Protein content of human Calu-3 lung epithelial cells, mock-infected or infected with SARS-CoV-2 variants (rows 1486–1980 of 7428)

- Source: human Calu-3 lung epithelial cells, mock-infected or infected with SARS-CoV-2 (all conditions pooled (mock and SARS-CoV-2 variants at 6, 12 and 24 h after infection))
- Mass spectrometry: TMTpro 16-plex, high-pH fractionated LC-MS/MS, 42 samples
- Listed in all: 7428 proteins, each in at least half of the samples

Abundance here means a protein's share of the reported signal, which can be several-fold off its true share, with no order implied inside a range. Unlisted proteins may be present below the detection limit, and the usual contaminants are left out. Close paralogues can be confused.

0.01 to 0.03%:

| Gene | Organism |
| --- | --- |
| AATF | Homo sapiens |
| ABCF3 | Homo sapiens |
| ABLIM1 | Homo sapiens |
| ACADM | Homo sapiens |
| ACAP2 | Homo sapiens |
| ACAT2 | Homo sapiens |
| ACBD3 | Homo sapiens |
| ACOX1 | Homo sapiens |
| ACSF2 | Homo sapiens |
| ADD1 | Homo sapiens |
| ADD3 | Homo sapiens |
| AGFG1 | Homo sapiens |
| AGR2 | Homo sapiens |
| AGRN | Homo sapiens |
| AHCYL2 | Homo sapiens |
| AHR | Homo sapiens |
| AIP | Homo sapiens |
| AK4 | Homo sapiens |
| ALDH4A1 | Homo sapiens |
| ALDH6A1 | Homo sapiens |
| ALYREF | Homo sapiens |
| AMPD2 | Homo sapiens |
| ANK3 | Homo sapiens |
| ANKS1A | Homo sapiens |
| ANP32B | Homo sapiens |
| AP1M1 | Homo sapiens |
| AP3M1 | Homo sapiens |
| APEX1 | Homo sapiens |
| APIP | Homo sapiens |
| AQR | Homo sapiens |
| ARF5 | Homo sapiens |
| ARF6 | Homo sapiens |
| ARFGAP1 | Homo sapiens |
| ARHGAP12 | Homo sapiens |
| ARHGAP17 | Homo sapiens |
| ARHGAP5 | Homo sapiens |
| ARMC8 | Homo sapiens |
| ARPC3 | Homo sapiens |
| ARPC4 | Homo sapiens |
| ASL | Homo sapiens |
| ATG16L1 | Homo sapiens |
| ATP2B1 | Homo sapiens |
| ATP6V0A1 | Homo sapiens |
| ATP6V0D1 | Homo sapiens |
| ATP6V1B2 | Homo sapiens |
| ATR | Homo sapiens |
| AVL9 | Homo sapiens |
| BAG2 | Homo sapiens |
| BCAS2 | Homo sapiens |
| BCAT2 | Homo sapiens |
| BCCIP | Homo sapiens |
| BCR | Homo sapiens |
| BICD2 | Homo sapiens |
| BIN1 | Homo sapiens |
| BLVRB | Homo sapiens |
| BRD4 | Homo sapiens |
| BRIX1 | Homo sapiens |
| BROX | Homo sapiens |
| BUB3 | Homo sapiens |
| BYSL | Homo sapiens |
| CAMK2D | Homo sapiens |
| CAPS | Homo sapiens |
| CAPZA1 | Homo sapiens |
| CAPZA2 | Homo sapiens |
| CAV1 | Homo sapiens |
| CAVIN1 | Homo sapiens |
| CBX5 | Homo sapiens |
| CCDC124 | Homo sapiens |
| CCDC22 | Homo sapiens |
| CCDC86 | Homo sapiens |
| CCN2 | Homo sapiens |
| CDC27 | Homo sapiens |
| CDK12 | Homo sapiens |
| CDK5RAP3 | Homo sapiens |
| CELF1 | Homo sapiens |
| CERT1 | Homo sapiens |
| CFB | Homo sapiens |
| CHMP1B | Homo sapiens |
| CLIP2 | Homo sapiens |
| CLTB | Homo sapiens |
| CMAS | Homo sapiens |
| CNOT3 | Homo sapiens |
| COPG2 | Homo sapiens |
| COPS3 | Homo sapiens |
| COPS5 | Homo sapiens |
| CPNE3 | Homo sapiens |
| CPSF2 | Homo sapiens |
| CPSF3 | Homo sapiens |
| CPSF6 | Homo sapiens |
| CRKL | Homo sapiens |
| CSNK2A1 | Homo sapiens |
| CSTF2 | Homo sapiens |
| CTCF | Homo sapiens |
| CTR9 | Homo sapiens |
| CTSA | Homo sapiens |
| CTSB | Homo sapiens |
| CTSC | Homo sapiens |
| CUL5 | Homo sapiens |
| CYP51A1 | Homo sapiens |
| DBI | Homo sapiens |
| DCAF1 | Homo sapiens |
| DCDC2 | Homo sapiens |
| DCUN1D1 | Homo sapiens |
| DDAH2 | Homo sapiens |
| DDR1 | Homo sapiens |
| DDX10 | Homo sapiens |
| DDX54 | Homo sapiens |
| DENND4C | Homo sapiens |
| DERA | Homo sapiens |
| DGKA | Homo sapiens |
| DHFR | Homo sapiens |
| DLG1 | Homo sapiens |
| DNAJB11 | Homo sapiens |
| DNAJC10 | Homo sapiens |
| DNAJC2 | Homo sapiens |
| DNTTIP2 | Homo sapiens |
| DPP9 | Homo sapiens |
| DPYSL3 | Homo sapiens |
| DTYMK | Homo sapiens |
| DYNLL1 | Homo sapiens |
| ECE1 | Homo sapiens |
| EHBP1L1 | Homo sapiens |
| EHD2 | Homo sapiens |
| EHD4 | Homo sapiens |
| EIF2B3 | Homo sapiens |
| EIF4E | Homo sapiens |
| ELOB | Homo sapiens |
| ELP1 | Homo sapiens |
| EML2 | Homo sapiens |
| ENAH | Homo sapiens |
| ENSA | Homo sapiens |
| EPHX1 | Homo sapiens |
| EPS15L1 | Homo sapiens |
| EPS8L1 | Homo sapiens |
| ESD | Homo sapiens |
| ESRP1 | Homo sapiens |
| EWSR1 | Homo sapiens |
| EXOC1 | Homo sapiens |
| EXOC2 | Homo sapiens |
| EXOC3 | Homo sapiens |
| FAHD2A | Homo sapiens |
| FAM83B | Homo sapiens |
| FARSA | Homo sapiens |
| FDPS | Homo sapiens |
| FGD4 | Homo sapiens |
| FKBP3 | Homo sapiens |
| FKBP9 | Homo sapiens |
| FMR1 | Homo sapiens |
| FNDC3B | Homo sapiens |
| FSCN1 | Homo sapiens |
| FUT8 | Homo sapiens |
| FYCO1 | Homo sapiens |
| G3BP2 | Homo sapiens |
| GAA | Homo sapiens |
| GALNT3 | Homo sapiens |
| GCLC | Homo sapiens |
| GFUS | Homo sapiens |
| GGA1 | Homo sapiens |
| GLS | Homo sapiens |
| GNA11 | Homo sapiens |
| GNB1 | Homo sapiens |
| GNL1 | Homo sapiens |
| GOLGA2 | Homo sapiens |
| GRB2 | Homo sapiens |
| GRSF1 | Homo sapiens |
| GSDMB | Homo sapiens |
| GSPT2 | Homo sapiens |
| GYS1 | Homo sapiens |
| H1-0 | Homo sapiens |
| H1-10 | Homo sapiens |
| H2AZ2 | Homo sapiens |
| HAT1 | Homo sapiens |
| HDGFL2 | Homo sapiens |
| HIBADH | Homo sapiens |
| HMBS | Homo sapiens |
| HMGB3 | Homo sapiens |
| HMGN1 | Homo sapiens |
| HMMR | Homo sapiens |
| HSPA14 | Homo sapiens |
| IDH3B | Homo sapiens |
| IDI1 | Homo sapiens |
| IFI16 | Homo sapiens |
| IFI35 | Homo sapiens |
| IFIH1 | Homo sapiens |
| IFIT1 | Homo sapiens |
| IFIT3 | Homo sapiens |
| IGF2BP1 | Homo sapiens |
| IL1RAP | Homo sapiens |
| INPPL1 | Homo sapiens |
| IPO4 | Homo sapiens |
| ISOC1 | Homo sapiens |
| ISYNA1 | Homo sapiens |
| KIAA0319L | Homo sapiens |
| KIAA1671 | Homo sapiens |
| KIF23 | Homo sapiens |
| KIF3B | Homo sapiens |
| KIF4A | Homo sapiens |
| KIFC1 | Homo sapiens |
| KRR1 | Homo sapiens |
| LAMA4 | Homo sapiens |
| LAMA5 | Homo sapiens |
| LBR | Homo sapiens |
| LCN2 | Homo sapiens |
| LGALS3BP | Homo sapiens |
| LGMN | Homo sapiens |
| LIG1 | Homo sapiens |
| LIG3 | Homo sapiens |
| LIMCH1 | Homo sapiens |
| LLGL2 | Homo sapiens |
| LSM2 | Homo sapiens |
| LSM4 | Homo sapiens |
| LSR | Homo sapiens |
| LSS | Homo sapiens |
| LUZP1 | Homo sapiens |
| LY75 | Homo sapiens |
| LYAR | Homo sapiens |
| MAD1L1 | Homo sapiens |
| MAGT1 | Homo sapiens |
| MANF | Homo sapiens |
| MAP1S | Homo sapiens |
| MAP2K1 | Homo sapiens |
| MAP4K4 | Homo sapiens |
| MAP4K5 | Homo sapiens |
| MAPKAPK2 | Homo sapiens |
| MAPRE2 | Homo sapiens |
| MBOAT7 | Homo sapiens |
| MCCC1 | Homo sapiens |
| MCU | Homo sapiens |
| MECP2 | Homo sapiens |
| MESD | Homo sapiens |
| MICAL2 | Homo sapiens |
| MICALL1 | Homo sapiens |
| MICALL2 | Homo sapiens |
| MID1 | Homo sapiens |
| MIPEP | Homo sapiens |
| MMP7 | Homo sapiens |
| MORC2 | Homo sapiens |
| MPHOSPH10 | Homo sapiens |
| MRPL11 | Homo sapiens |
| MRPL12 | Homo sapiens |
| MRPL37 | Homo sapiens |
| MRPL45 | Homo sapiens |
| MRPL49 | Homo sapiens |
| MRPS9 | Homo sapiens |
| MRTO4 | Homo sapiens |
| MTA1 | Homo sapiens |
| MTCH1 | Homo sapiens |
| MTHFD1L | Homo sapiens |
| MTPAP | Homo sapiens |
| MTPN | Homo sapiens |
| MTR | Homo sapiens |
| MVK | Homo sapiens |
| MYL6B | Homo sapiens |
| NAA10 | Homo sapiens |
| NAA25 | Homo sapiens |
| NAA35 | Homo sapiens |
| NAA50 | Homo sapiens |
| NACA | Homo sapiens |
| NAGK | Homo sapiens |
| NANS | Homo sapiens |
| NAP1L1 | Homo sapiens |
| NAPRT | Homo sapiens |
| NBN | Homo sapiens |
| NCAPG | Homo sapiens |
| NCLN | Homo sapiens |
| NDUFA10 | Homo sapiens |
| NDUFAF2 | Homo sapiens |
| NDUFS2 | Homo sapiens |
| NDUFS3 | Homo sapiens |
| NEK7 | Homo sapiens |
| NELFE | Homo sapiens |
| NEMF | Homo sapiens |
| NES | Homo sapiens |
| NHLRC2 | Homo sapiens |
| NIPBL | Homo sapiens |
| NIPSNAP1 | Homo sapiens |
| NIT2 | Homo sapiens |
| NKRF | Homo sapiens |
| NOC2L | Homo sapiens |
| NOL6 | Homo sapiens |
| NOP16 | Homo sapiens |
| NOSIP | Homo sapiens |
| NT5C3A | Homo sapiens |
| NT5DC1 | Homo sapiens |
| NUCB2 | Homo sapiens |
| NUDT5 | Homo sapiens |
| NUFIP2 | Homo sapiens |
| NUP160 | Homo sapiens |
| NUP188 | Homo sapiens |
| NUP50 | Homo sapiens |
| NUP88 | Homo sapiens |
| NXF1 | Homo sapiens |
| OAT | Homo sapiens |
| OCRL | Homo sapiens |
| OGT | Homo sapiens |
| OS9 | Homo sapiens |
| OSBPL8 | Homo sapiens |
| PACS1 | Homo sapiens |
| PAF1 | Homo sapiens |
| PAFAH1B3 | Homo sapiens |
| PARD3 | Homo sapiens |
| PARVA | Homo sapiens |
| PBRM1 | Homo sapiens |
| PCBP2 | Homo sapiens |
| PCM1 | Homo sapiens |
| PDCD10 | Homo sapiens |
| PDE1C | Homo sapiens |
| PDE5A | Homo sapiens |
| PDHX | Homo sapiens |
| PDLIM1 | Homo sapiens |
| PDXK | Homo sapiens |
| PEPD | Homo sapiens |
| PFAS | Homo sapiens |
| PFDN1 | Homo sapiens |
| PFKFB2 | Homo sapiens |
| PGAM5 | Homo sapiens |
| PGP | Homo sapiens |
| PGRMC1 | Homo sapiens |
| PHF3 | Homo sapiens |
| PHKB | Homo sapiens |
| PI4KA | Homo sapiens |
| PIGS | Homo sapiens |
| PIK3C3 | Homo sapiens |
| PIK3R4 | Homo sapiens |
| PIP4K2C | Homo sapiens |
| PITPNA | Homo sapiens |
| PLEKHA2 | Homo sapiens |
| PMPCA | Homo sapiens |
| PMPCB | Homo sapiens |
| PNKP | Homo sapiens |
| POF1B | Homo sapiens |
| POFUT1 | Homo sapiens |
| PPFIA1 | Homo sapiens |
| PPIH | Homo sapiens |
| PPP2CB | Homo sapiens |
| PPP3CA | Homo sapiens |
| PRKCD | Homo sapiens |
| PRPF38B | Homo sapiens |
| PRPSAP2 | Homo sapiens |
| PSMA2 | Homo sapiens |
| PSMB1 | Homo sapiens |
| PSMB2 | Homo sapiens |
| PSMB4 | Homo sapiens |
| PSMB8 | Homo sapiens |
| PSMD5 | Homo sapiens |
| PSMD7 | Homo sapiens |
| PSMD8 | Homo sapiens |
| PSME4 | Homo sapiens |
| PTGES2 | Homo sapiens |
| PTGES3 | Homo sapiens |
| PTK7 | Homo sapiens |
| PTPN12 | Homo sapiens |
| PTPN6 | Homo sapiens |
| PTPRK | Homo sapiens |
| PYCR1 | Homo sapiens |
| PYCR2 | Homo sapiens |
| RAB14 | Homo sapiens |
| RAB18 | Homo sapiens |
| RAB8A | Homo sapiens |
| RABGAP1 | Homo sapiens |
| RALA | Homo sapiens |
| RAPGEF6 | Homo sapiens |
| RAPH1 | Homo sapiens |
| RASAL1 | Homo sapiens |
| RBBP7 | Homo sapiens |
| RBM4 | Homo sapiens |
| rep | Severe acute respiratory syndrome coronavirus 2 |
| RETSAT | Homo sapiens |
| RFC2 | Homo sapiens |
| RFC4 | Homo sapiens |
| RFC5 | Homo sapiens |
| RHOC | Homo sapiens |
| RHOT2 | Homo sapiens |
| RHPN2 | Homo sapiens |
| RIC8A | Homo sapiens |
| RNH1 | Homo sapiens |
| RPL11 | Homo sapiens |
| RPL12 | Homo sapiens |
| RPL14 | Homo sapiens |
| RPL27A | Homo sapiens |
| RPL28 | Homo sapiens |
| RPL8 | Homo sapiens |
| RPLP2 | Homo sapiens |
| RPS12 | Homo sapiens |
| RPS14 | Homo sapiens |
| RPS23 | Homo sapiens |
| RPS5 | Homo sapiens |
| RPS6KA1 | Homo sapiens |
| RRM1 | Homo sapiens |
| RUFY1 | Homo sapiens |
| RUSF1 | Homo sapiens |
| S100A10 | Homo sapiens |
| S100A16 | Homo sapiens |
| SAFB2 | Homo sapiens |
| SAMM50 | Homo sapiens |
| SAP18 | Homo sapiens |
| SCARB2 | Homo sapiens |
| SDAD1 | Homo sapiens |
| SDHB | Homo sapiens |
| SEC22B | Homo sapiens |
| SEC23B | Homo sapiens |
| SEC24A | Homo sapiens |
| SEC62 | Homo sapiens |
| SEPTIN11 | Homo sapiens |
| SERPINB8 | Homo sapiens |
| SF1 | Homo sapiens |
| SGTA | Homo sapiens |
| SH3BGRL | Homo sapiens |
| SH3GL1 | Homo sapiens |
| SH3PXD2B | Homo sapiens |
| SKIC8 | Homo sapiens |
| SLC12A7 | Homo sapiens |
| SLC25A12 | Homo sapiens |
| SLC33A1 | Homo sapiens |
| SLC35B2 | Homo sapiens |
| SMARCE1 | Homo sapiens |
| SNRPB | Homo sapiens |
| SNX1 | Homo sapiens |
| SPECC1 | Homo sapiens |
| SPTLC1 | Homo sapiens |
| SPTLC2 | Homo sapiens |
| SRP9 | Homo sapiens |
| SRPK1 | Homo sapiens |
| SRSF11 | Homo sapiens |
| SRSF7 | Homo sapiens |
| STAT2 | Homo sapiens |
| STK3 | Homo sapiens |
| STK38 | Homo sapiens |
| STK39 | Homo sapiens |
| STRN | Homo sapiens |
| STT3A | Homo sapiens |
| STXBP3 | Homo sapiens |
| SUMO3 | Homo sapiens |
| SUN2 | Homo sapiens |
| TAGLN | Homo sapiens |
| TAP2 | Homo sapiens |
| TARDBP | Homo sapiens |
| TATDN1 | Homo sapiens |
| TBCE | Homo sapiens |
| TBK1 | Homo sapiens |
| TBL1XR1 | Homo sapiens |
| TCEA1 | Homo sapiens |
| THYN1 | Homo sapiens |
| TIMM50 | Homo sapiens |
| TM9SF3 | Homo sapiens |
| TMED4 | Homo sapiens |
| TMED9 | Homo sapiens |
| TNPO3 | Homo sapiens |
| TNS3 | Homo sapiens |
| TOR1AIP2 | Homo sapiens |
| TP53BP1 | Homo sapiens |
| TRIM16 | Homo sapiens |
| TRIM21 | Homo sapiens |
| TRIO | Homo sapiens |
| TRIOBP | Homo sapiens |
| TSN | Homo sapiens |
| TTC1 | Homo sapiens |
| TWF1 | Homo sapiens |
| TXNDC12 | Homo sapiens |
| TXNDC9 | Homo sapiens |
| UAP1 | Homo sapiens |
| UBA3 | Homo sapiens |
| UBA5 | Homo sapiens |
| UBE2I | Homo sapiens |
| UBE2L3 | Homo sapiens |
| UBE2M | Homo sapiens |
| UBE4A | Homo sapiens |
| UBFD1 | Homo sapiens |
| UBQLN1 | Homo sapiens |
| UBXN4 | Homo sapiens |
| UFD1 | Homo sapiens |
| UPF2 | Homo sapiens |
| USP8 | Homo sapiens |
| UTP25 | Homo sapiens |
| UTP4 | Homo sapiens |
| VAC14 | Homo sapiens |
| VPS29 | Homo sapiens |
| VPS50 | Homo sapiens |
| VRK1 | Homo sapiens |
| WDR12 | Homo sapiens |
| WDR33 | Homo sapiens |
| WDR75 | Homo sapiens |
| WDR82 | Homo sapiens |
| WIPF2 | Homo sapiens |
| XAB2 | Homo sapiens |
| XPOT | Homo sapiens |
| XRCC4 | Homo sapiens |
| XRN1 | Homo sapiens |
| YBX3 | Homo sapiens |
| YME1L1 | Homo sapiens |
| ZC3H18 | Homo sapiens |
| ZCCHC8 | Homo sapiens |
| ZMYND8 | Homo sapiens |
| ZNF622 | Homo sapiens |
| ZW10 | Homo sapiens |